Neutral lipids and sphingolipids in diethylnitrosamine-induced liver tumors of high-fat-fed C57BL/6N mice (1 to 307 of 922)

Male C57BL/6N mice received one injection of diethylnitrosamine (DEN) at two weeks of age and were fed a 60% high-fat diet from six weeks onward. DEN is a DNA-alkylating carcinogen that reliably produces hepatocellular carcinoma in mice. At the endpoint, tumors were separated from the surrounding liver before freezing. This positive-ion lipidomics panel covers glycerolipids, cholesteryl esters and sphingolipids.

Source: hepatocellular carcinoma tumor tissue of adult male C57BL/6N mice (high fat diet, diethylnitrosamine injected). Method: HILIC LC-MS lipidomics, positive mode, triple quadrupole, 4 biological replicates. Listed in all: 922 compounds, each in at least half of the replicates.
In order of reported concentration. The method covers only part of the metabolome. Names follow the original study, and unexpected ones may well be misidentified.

| rank | name | found in |
| --- | --- | --- |
| 1 | TG 18:1_34:1 | 4/4 |
| 2 | TG 18:1_36:2 | 4/4 |
| 3 | TG 16:0_36:2 | 4/4 |
| 4 | TG 18:1_34:2 | 4/4 |
| 5 | TG 18:1_36:3 | 4/4 |
| 6 | TG 16:0_36:3 | 4/4 |
| 7 | TG 18:2_34:1 | 4/4 |
| 8 | TG 16:0_34:1 | 4/4 |
| 9 | TG 18:2_36:2 | 4/4 |
| 10 | TG 18:1_36:1 | 4/4 |
| 11 | TG 16:0_34:2 | 4/4 |
| 12 | CE 18:1 | 4/4 |
| 13 | TG 16:1_36:2 | 4/4 |
| 14 | TG 22:6_34:1 | 4/4 |
| 15 | TG 18:2_34:2 | 4/4 |
| 16 | TG 18:1_32:0 | 4/4 |
| 17 | TG 18:2_36:3 | 4/4 |
| 18 | CE 22:6 | 4/4 |
| 19 | TG 18:0_36:2 | 4/4 |
| 20 | TG 18:1_36:4 | 4/4 |
| 21 | TG 18:1_32:1 | 4/4 |
| 22 | TG 18:1_38:2 | 4/4 |
| 23 | TG 18:1_38:4 | 4/4 |
| 24 | TG 16:1_34:1 | 4/4 |
| 25 | TG 20:4_36:2 | 4/4 |
| 26 | TG 20:4_34:1 | 4/4 |
| 27 | TG 16:0_36:1 | 4/4 |
| 28 | TG 16:0_36:4 | 4/4 |
| 29 | TG 18:1_34:3 | 4/4 |
| 30 | TG 16:1_36:3 | 4/4 |
| 31 | TG 18:1_38:3 | 4/4 |
| 32 | TG 18:0_36:3 | 4/4 |
| 33 | DG 16:0_22:6 | 4/4 |
| 34 | TG 18:1_38:5 | 4/4 |
| 35 | TG 18:0_34:1 | 4/4 |
| 36 | CE 18:2 | 4/4 |
| 37 | TG 18:2_36:1 | 4/4 |
| 38 | TG 22:6_36:2 | 4/4 |
| 39 | CE 20:4 | 4/4 |
| 40 | TG 20:3_36:2 | 4/4 |
| 41 | TG 18:1_34:0 | 4/4 |
| 42 | TG 22:6_34:2 | 4/4 |
| 43 | TG 20:3_34:1 | 4/4 |
| 44 | TG 16:1_34:2 | 4/4 |
| 45 | TG 18:1_38:6 | 4/4 |
| 46 | TG 16:0_38:4 | 4/4 |
| 47 | TG 16:0_38:2 | 4/4 |
| 48 | TG 20:4_34:2 | 4/4 |
| 49 | DG 16:0_18:1 | 4/4 |
| 50 | TG 16:0_38:3 | 4/4 |
| 51 | TG 16:0_38:5 | 4/4 |
| 52 | TG 20:4_36:3 | 4/4 |
| 53 | TG 16:0_40:7 | 4/4 |
| 54 | TG 18:2_32:0 | 4/4 |
| 55 | TG 22:5_34:1 | 4/4 |
| 56 | TG 22:6_36:3 | 4/4 |
| 57 | TG 18:0_34:2 | 4/4 |
| 58 | DG 18:1_18:1 | 4/4 |
| 59 | TG 20:2_36:2 | 4/4 |
| 60 | TG 18:3_34:1 | 4/4 |
| 61 | TG 16:0_34:3 | 4/4 |
| 62 | TG 22:6_32:0 | 4/4 |
| 63 | TG 18:1_40:5 | 4/4 |
| 64 | TG 16:0_38:6 | 4/4 |
| 65 | TG 18:1_40:7 | 4/4 |
| 66 | TG 18:3_36:2 | 4/4 |
| 67 | TG 20:4_36:1 | 4/4 |
| 68 | TG 18:2_36:4 | 4/4 |
| 69 | TG 16:0_40:6 | 4/4 |
| 70 | TG 18:1_40:6 | 4/4 |
| 71 | TG 18:2_32:1 | 4/4 |
| 72 | TG 20:3_36:3 | 4/4 |
| 73 | DG 16:0_18:2 | 4/4 |
| 74 | TG 20:2_34:1 | 4/4 |
| 75 | TG 20:3_34:2 | 4/4 |
| 76 | DG 14:1_22:4 | 4/4 |
| 77 | TG 18:2_38:4 | 4/4 |
| 78 | TG 22:4_34:1 | 4/4 |
| 79 | TG 22:6_38:6 | 4/4 |
| 80 | TG 18:2_34:0 | 4/4 |
| 81 | TG 22:5_36:2 | 4/4 |
| 82 | DG 18:1_18:2 | 4/4 |
| 83 | TG 18:2_38:2 | 4/4 |
| 84 | TG 16:0_32:1 | 4/4 |
| 85 | TG 22:6_36:1 | 4/4 |
| 86 | TG 16:0_40:5 | 4/4 |
| 87 | TG 18:1_32:2 | 4/4 |
| 88 | TG 18:2_38:3 | 4/4 |
| 89 | TG 18:2_34:3 | 4/4 |
| 90 | TG 18:2_38:5 | 4/4 |
| 91 | TG 22:4_36:2 | 4/4 |
| 92 | TG 16:1_36:1 | 4/4 |
| 93 | CE 16:0 | 4/4 |
| 94 | TG 22:5_34:2 | 4/4 |
| 95 | TG 22:6_36:4 | 4/4 |
| 96 | TG 22:6_32:1 | 4/4 |
| 97 | CE 16:1 | 4/4 |
| 98 | TG 18:0_36:4 | 4/4 |
| 99 | TG 20:2_36:3 | 4/4 |
| 100 | TG 18:3_34:2 | 4/4 |
| 101 | DG 14:1_20:3 | 4/4 |
| 102 | TG 16:1_36:4 | 4/4 |
| 103 | TG 16:0_32:0 | 4/4 |
| 104 | TG 22:6_34:0 | 4/4 |
| 105 | TG 18:3_36:3 | 4/4 |
| 106 | TG 20:4_38:6 | 4/4 |
| 107 | TG 18:2_38:6 | 4/4 |
| 108 | TG 16:0_40:8 | 4/4 |
| 109 | TG 20:3_36:1 | 4/4 |
| 110 | TG 18:1_36:5 | 4/4 |
| 111 | TG 18:0_36:1 | 4/4 |
| 112 | TG 20:2_34:2 | 4/4 |
| 113 | CE 20:0 | 4/4 |
| 114 | TG 22:6_38:4 | 4/4 |
| 115 | CE 20:3 | 4/4 |
| 116 | TG 18:0_38:5 | 4/4 |
| 117 | TG 22:5_36:3 | 4/4 |
| 118 | TG 18:0_38:4 | 4/4 |
| 119 | DG 16:0_20:4 | 4/4 |
| 120 | DG 18:1_22:6 | 4/4 |
| 121 | TG 22:4_34:2 | 4/4 |
| 122 | TG 20:4_36:4 | 4/4 |
| 123 | TG 18:1_40:4 | 4/4 |
| 124 | TG 22:6_38:5 | 4/4 |
| 125 | TG 16:0_36:5 | 4/4 |
| 126 | DG 16:1_18:1 | 4/4 |
| 127 | TG 20:4_38:4 | 4/4 |
| 128 | CE 22:5 | 3/4 |
| 129 | CE 18:3 | 4/4 |
| 130 | CE 20:1 | 4/4 |
| 131 | TG 16:1_38:4 | 4/4 |
| 132 | TG 22:4_36:3 | 4/4 |
| 133 | TG 20:4_34:0 | 4/4 |
| 134 | TG 20:4_32:0 | 4/4 |
| 135 | TG 18:1_40:8 | 4/4 |
| 136 | TG 18:1_42:7 | 4/4 |
| 137 | TG 20:5_34:1 | 4/4 |
| 138 | DG 16:1_22:5 | 4/4 |
| 139 | TG 20:5_36:2 | 4/4 |
| 140 | TG 20:4_38:5 | 4/4 |
| 141 | TG 16:0_42:7 | 4/4 |
| 142 | TG 16:1_34:3 | 4/4 |
| 143 | TG 16:1_38:2 | 4/4 |
| 144 | TG 18:0_38:2 | 4/4 |
| 145 | CE 18:0 | 4/4 |
| 146 | DG 16:0_20:0 | 4/4 |
| 147 | TG 18:0_38:3 | 4/4 |
| 148 | TG 18:2_40:5 | 4/4 |
| 149 | TG 18:1_42:6 | 4/4 |
| 150 | TG 18:2_40:6 | 4/4 |
| 151 | TG 16:1_32:1 | 4/4 |
| 152 | TG 18:2_40:7 | 4/4 |
| 153 | TG 16:1_38:3 | 4/4 |
| 154 | CE 22:3 | 3/4 |
| 155 | TG 22:6_34:3 | 4/4 |
| 156 | DG 18:1_20:4 | 4/4 |
| 157 | TG 16:0_32:2 | 4/4 |
| 158 | TG 16:1_38:5 | 4/4 |
| 159 | DG 18:0_20:4 | 4/4 |
| 160 | TG 16:0_34:0 | 4/4 |
| 161 | TG 16:0_42:6 | 4/4 |
| 162 | TG 18:1_34:4 | 4/4 |
| 163 | TG 20:4_32:1 | 4/4 |
| 164 | TG 18:0_38:6 | 4/4 |
| 165 | TG 16:1_32:0 | 4/4 |
| 166 | TG 22:6_40:6 | 4/4 |
| 167 | CE 22:1 | 3/4 |
| 168 | DG 16:0_22:5 | 3/4 |
| 169 | TG 16:0_40:4 | 4/4 |
| 170 | TG 18:0_34:3 | 4/4 |
| 171 | TG 20:4_34:3 | 4/4 |
| 172 | TG 20:4_38:3 | 4/4 |
| 173 | TG 20:3_36:4 | 4/4 |
| 174 | CE 16:2 | 4/4 |
| 175 | TG 18:3_36:1 | 4/4 |
| 176 | TG 16:1_38:6 | 4/4 |
| 177 | TG 22:6_38:3 | 4/4 |
| 178 | TG 18:0_40:7 | 4/4 |
| 179 | TG 16:0_38:7 | 4/4 |
| 180 | TG 22:6_40:7 | 4/4 |
| 181 | CE 14:0 | 3/4 |
| 182 | TG 22:5_32:0 | 4/4 |
| 183 | DG 18:1_20:0 | 4/4 |
| 184 | TG 20:2_36:1 | 4/4 |
| 185 | TG 20:4_40:6 | 4/4 |
| 186 | TG 22:5_36:1 | 4/4 |
| 187 | TG 18:1_40:2 | 4/4 |
| 188 | TG 20:4_38:2 | 4/4 |
| 189 | TG 18:2_32:2 | 4/4 |
| 190 | TG 20:5_34:2 | 4/4 |
| 191 | TG 22:5_38:6 | 4/4 |
| 192 | DG 18:0_18:1 | 4/4 |
| 193 | TG 18:1_38:7 | 4/4 |
| 194 | TG 18:1_40:3 | 4/4 |
| 195 | TG 22:6_40:5 | 4/4 |
| 196 | TG 20:3_38:4 | 4/4 |
| 197 | TG 20:4_40:7 | 4/4 |
| 198 | DG 18:1_20:3 | 4/4 |
| 199 | TG 20:5_36:3 | 4/4 |
| 200 | TG 18:0_40:6 | 4/4 |
| 201 | TG 20:3_38:6 | 4/4 |
| 202 | CE 22:4 | 3/4 |
| 203 | Cer 18:1;O2/22:2 | 4/4 |
| 204 | TG 18:0_32:1 | 4/4 |
| 205 | TG 16:0_42:8 | 4/4 |
| 206 | TG 18:1_38:8 | 4/4 |
| 207 | TG 22:6_38:2 | 4/4 |
| 208 | DG 18:0_22:6 | 3/4 |
| 209 | DG 18:2_18:2 | 4/4 |
| 210 | TG 20:3_32:1 | 4/4 |
| 211 | TG 16:0_42:10 | 4/4 |
| 212 | CE 20:2 | 3/4 |
| 213 | TG 18:1_42:5 | 4/4 |
| 214 | DG 16:1_22:6 | 4/4 |
| 215 | TG 22:5_36:4 | 4/4 |
| 216 | TG 20:3_34:3 | 4/4 |
| 217 | TG 18:0_40:5 | 4/4 |
| 218 | TG 20:3_38:5 | 4/4 |
| 219 | TG 20:3_32:0 | 4/4 |
| 220 | TG 20:3_38:2 | 4/4 |
| 221 | TG 22:4_36:1 | 4/4 |
| 222 | TG 18:0_32:0 | 4/4 |
| 223 | TG 16:0_44:12 | 4/4 |
| 224 | TG 16:0_42:9 | 4/4 |
| 225 | MG 20:1 | 4/4 |
| 226 | DG 16:1_18:2 | 4/4 |
| 227 | TG 22:5_32:1 | 4/4 |
| 228 | CE 22:0 | 4/4 |
| 229 | TG 16:1_40:6 | 4/4 |
| 230 | SM 18:1;O2/16:0 | 4/4 |
| 231 | Cer 18:1;O2/22:5 | 4/4 |
| 232 | TG 18:1_42:8 | 4/4 |
| 233 | SM 18:1;O2/24:1 | 4/4 |
| 234 | TG 20:2_36:4 | 4/4 |
| 235 | TG 16:0_34:4 | 4/4 |
| 236 | TG 18:2_36:5 | 4/4 |
| 237 | TG 18:2_40:4 | 4/4 |
| 238 | TG 18:3_32:0 | 4/4 |
| 239 | TG 20:3_38:3 | 4/4 |
| 240 | DG 18:1_22:5 | 4/4 |
| 241 | TG 16:1_40:7 | 4/4 |
| 242 | DG 18:0_18:2 | 4/4 |
| 243 | TG 16:1_34:0 | 4/4 |
| 244 | TG 20:4_40:5 | 4/4 |
| 245 | DG 18:2_22:6 | 4/4 |
| 246 | TG 18:3_36:4 | 4/4 |
| 247 | TG 16:1_40:5 | 4/4 |
| 248 | TG 22:5_38:4 | 4/4 |
| 249 | TG 22:5_34:3 | 4/4 |
| 250 | TG 16:0_38:8 | 4/4 |
| 251 | TG 20:2_38:2 | 4/4 |
| 252 | TG 22:5_38:5 | 4/4 |
| 253 | DG 18:1_18:3 | 4/4 |
| 254 | TG 18:3_32:1 | 4/4 |
| 255 | TG 22:4_38:6 | 4/4 |
| 256 | DG 20:0_22:6 | 4/4 |
| 257 | DG 16:0_16:1 | 4/4 |
| 258 | DG 16:0_20:3 | 4/4 |
| 259 | DG 18:1_20:1 | 4/4 |
| 260 | TG 18:3_38:4 | 4/4 |
| 261 | TG 18:3_38:3 | 4/4 |
| 262 | TG 18:2_42:6 | 4/4 |
| 263 | TG 20:2_32:1 | 4/4 |
| 264 | TG 16:0_40:2 | 4/4 |
| 265 | TG 20:2_38:4 | 4/4 |
| 266 | DG 18:1_22:4 | 4/4 |
| 267 | Cer 18:1;O2/24:1 | 4/4 |
| 268 | TG 18:0_40:8 | 4/4 |
| 269 | DG 18:1_20:2 | 4/4 |
| 270 | TG 20:3_34:0 | 4/4 |
| 271 | TG 22:6_32:2 | 4/4 |
| 272 | TG 18:2_42:7 | 4/4 |
| 273 | DG 14:1_18:3 | 4/4 |
| 274 | TG 20:2_34:3 | 4/4 |
| 275 | TG 16:0_44:10 | 4/4 |
| 276 | DG 18:2_20:4 | 4/4 |
| 277 | TG 22:6_36:5 | 4/4 |
| 278 | TG 22:4_36:4 | 4/4 |
| 279 | TG 18:0_36:5 | 4/4 |
| 280 | TG 20:2_32:0 | 4/4 |
| 281 | TG 20:3_40:7 | 4/4 |
| 282 | DG 14:1_20:4 | 4/4 |
| 283 | TG 22:6_40:4 | 4/4 |
| 284 | TG 18:1_42:9 | 4/4 |
| 285 | TG 18:3_38:2 | 4/4 |
| 286 | SM 18:1;O2/22:0 | 4/4 |
| 287 | TG 18:3_34:3 | 4/4 |
| 288 | TG 22:2_34:1 | 4/4 |
| 289 | TG 18:2_34:4 | 4/4 |
| 290 | TG 16:0_40:3 | 4/4 |
| 291 | TG 22:2_36:2 | 4/4 |
| 292 | DG 18:2_20:0 | 4/4 |
| 293 | TG 18:2_40:8 | 4/4 |
| 294 | TG 16:1_32:2 | 4/4 |
| 295 | TG 20:2_38:3 | 4/4 |
| 296 | TG 18:3_38:5 | 4/4 |
| 297 | TG 20:2_38:5 | 4/4 |
| 298 | TG 20:4_40:4 | 4/4 |
| 299 | Cer 18:1;O2/22:0 | 4/4 |
| 300 | TG 16:0_42:5 | 4/4 |
| 301 | DG 16:0_20:1 | 4/4 |
| 302 | TG 22:4_38:4 | 4/4 |
| 303 | TG 20:3_40:6 | 4/4 |
| 304 | TG 20:4_36:0 | 4/4 |
| 305 | TG 22:6_38:7 | 4/4 |
| 306 | Cer 18:1;O2/20:4 | 4/4 |
| 307 | DG 20:0_20:4 | 4/4 |

CE 18:1 is the most abundant cholesteryl ester. Triacylglycerols are named by one identified fatty acyl chain plus the summed composition of the other two.